# VMA3 – V-type proton ATPase subunit c in Saccharomyces cerevisiae

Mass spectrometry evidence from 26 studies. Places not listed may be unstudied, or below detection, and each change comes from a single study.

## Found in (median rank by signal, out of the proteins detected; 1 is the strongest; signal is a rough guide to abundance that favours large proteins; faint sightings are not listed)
* cultured cells — no. 1000 of 3300 (21 studies, middle half 730 to 1300)

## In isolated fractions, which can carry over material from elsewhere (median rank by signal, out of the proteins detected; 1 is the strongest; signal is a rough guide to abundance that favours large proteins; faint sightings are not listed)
* cultured cells, 6,000 g pellet — no. 150 of 4000 (1 study)
* cultured cells, ER membranes, Elo3 immunoisolation — no. 120 of 2100 (1 study)
* cultured cells, vacuolar membrane — no. 140 of 2600 (1 study)
* cultured cells, ER membranes, Rtn1 immunoisolation — no. 160 of 2300 (1 study)
* cultured cells, 12,000 g pellet — no. 210 of 3600 (1 study)
* cultured cells, 24,000 g pellet — no. 260 of 3400 (1 study)
* cultured cells, 1,000 g pellet — no. 450 of 3900 (1 study)
* cultured cells, 3,000 g pellet — no. 490 of 3900 (1 study)
* cultured cells, insoluble fraction — no. 790 of 3300 (1 study)

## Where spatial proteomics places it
* vacuole — yeast cells

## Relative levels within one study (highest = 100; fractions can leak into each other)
* fractions of cultured cells: 6,000 g pellet 100, 24,000 g pellet 52, 12,000 g pellet 46, 1,000 g pellet 36, down to cytosol 2

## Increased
* nitrogen limitation (C/N 30) vs carbon limitation [Saccharomyces cerevisiae chemostat cultures at dilution rate 0.2 per hour]: 1.8× (n=2)
* nitrogen limitation (C/N 50) vs carbon limitation [Saccharomyces cerevisiae chemostat cultures at dilution rate 0.2 per hour]: 1.7× (n=2)
* PAN3 deletion vs wild type [Saccharomyces cerevisiae cells]: 1.6× (n=4)
* UPF3 deletion vs wild type [Saccharomyces cerevisiae cells]: 2.8× (n=4)
* ethanol vs glucose as carbon source, wild type [Saccharomyces cerevisiae cells]: 1.6× (n=4)

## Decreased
* 42 °C for 30 min vs 25 °C [Saccharomyces cerevisiae cultures (total lysate)]: 2.3× (n=3)

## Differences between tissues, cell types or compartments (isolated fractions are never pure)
* Elo3-isolated ER membranes vs whole cell lysate [Saccharomyces cerevisiae cells expressing Elo3 bait grown in SCD complete medium]: 23× higher (n=3)
* Rtn1-isolated ER membranes vs whole cell lysate [Saccharomyces cerevisiae cells expressing Rtn1 bait grown in SCD complete medium]: 25× higher (n=3)